# Proximity proteome of TurboID-tagged PRAF2 R5A/L6A mutant versus wild-type PRAF2 in human cultured cells

PRAF2 is a small multi-pass membrane protein of the endoplasmic reticulum, in the prenylated Rab acceptor family, that can hold cargo proteins back in the ER. Here wild-type PRAF2 and a version with two N-terminal residues changed to alanine (R5A/L6A) were each fused to the promiscuous biotin ligase TurboID and expressed in human cells. Biotinylated neighbours were captured on streptavidin and quantified by label-free mass spectrometry, so the comparison shows how the mutation alters the proteins found near the bait.

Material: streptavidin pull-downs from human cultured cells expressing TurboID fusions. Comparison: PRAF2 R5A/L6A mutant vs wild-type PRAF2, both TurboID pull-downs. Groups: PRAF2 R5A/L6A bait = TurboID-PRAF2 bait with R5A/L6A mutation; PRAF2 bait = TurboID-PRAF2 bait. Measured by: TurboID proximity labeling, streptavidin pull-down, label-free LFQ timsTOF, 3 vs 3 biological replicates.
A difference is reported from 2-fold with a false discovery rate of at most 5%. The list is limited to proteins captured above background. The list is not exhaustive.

Of 1156 proteins compared, 10 were higher and 11 lower in “PRAF2 R5A/L6A bait” than in “PRAF2 bait”.

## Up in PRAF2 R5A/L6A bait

| Gene | Accession | Description | Fold change | Replicates agreeing | q |
| --- | --- | --- | --- | --- | --- |
| RPL12 | P30050 | Large ribosomal subunit protein uL11 | 4.8-fold | 3/3 | 0.005 |
| EMC8 | O43402 | ER membrane protein complex subunit 8 | 2.7-fold | 3/3 | 0.005 |
| IP6K1 | Q92551 | Inositol hexakisphosphate kinase 1 | 2.5-fold | 2/2 | 0.01 |
| NCAPD2 | Q15021 | Condensin complex subunit 1 | 2.5-fold | 3/3 | 0.009 |
| RPL14 | P50914 | Large ribosomal subunit protein eL14 | 2.2-fold | 2/2 | 0.02 |
| FKBP8 | Q14318 | Peptidyl-prolyl cis-trans isomerase FKBP8 | 2.2-fold | 3/3 | 0.007 |
| DDX39B | Q13838 | Spliceosome RNA helicase DDX39B | 2.1-fold | 3/3 | 0.007 |
| UTP20 | O75691 | Small subunit processome component 20 homolog | 2.1-fold | 3/3 | 0.007 |
| TMEM109 | Q9BVC6 | Voltage-gated monoatomic cation channel TMEM109 | 2-fold | 3/3 | 0.005 |
| TMEM43 | Q9BTV4 | Transmembrane protein 43 | 2-fold | 3/3 | 0.005 |

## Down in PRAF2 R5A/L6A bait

| Gene | Protein id | Protein name | Fold change | Replicates agreeing | q |
| --- | --- | --- | --- | --- | --- |
| CLIC1 | O00299 | Chloride intracellular channel protein 1 | 3.6-fold | 2/2 | 0.04 |
| NCL | P19338 | Nucleolin | 3.1-fold | 3/3 | 0.007 |
| WDR44 | Q5JSH3 | WD repeat-containing protein 44 | 2.4-fold | 3/3 | 0.007 |
| TRIM28 | Q13263 | Transcription intermediary factor 1-beta | 2.3-fold | 3/3 | 0.005 |
| RUVBL2 | Q9Y230 | RuvB-like 2 | 2.3-fold | 3/3 | 0.005 |
| LRRFIP1 | Q32MZ4 | Leucine-rich repeat flightless-interacting protein 1 | 2.2-fold | 3/3 | 0.006 |
| APPL1 | Q9UKG1 | DCC-interacting protein 13-alpha | 2.1-fold | 3/3 | 0.02 |
| CMTR1 | Q8N1G2 | Cap-specific mRNA (nucleoside-2'-O-)-methyltransferase 1 | 2.1-fold | 3/3 | 0.02 |
| AKAP1 | Q92667 | A-kinase anchor protein 1, mitochondrial | 2.1-fold | 3/3 | 0.006 |
| NACA | E9PAV3 | Nascent polypeptide-associated complex subunit alpha, muscle-specific form | 2.1-fold | 3/3 | 0.03 |
| NASP | P49321 | Nuclear autoantigenic sperm protein | 2-fold | 3/3 | 0.009 |

Several ER membrane proteins, including EMC8, TMEM109, TMEM43 and FKBP8, were labelled more by the mutant, while nuclear and cytosolic proteins such as nucleolin, TRIM28, RUVBL2 and CLIC1 were labelled less. This fits a modest shift of the mutant's surroundings toward the ER. Proximity labelling reflects where the bait sits as much as what it binds, and most differences here are small.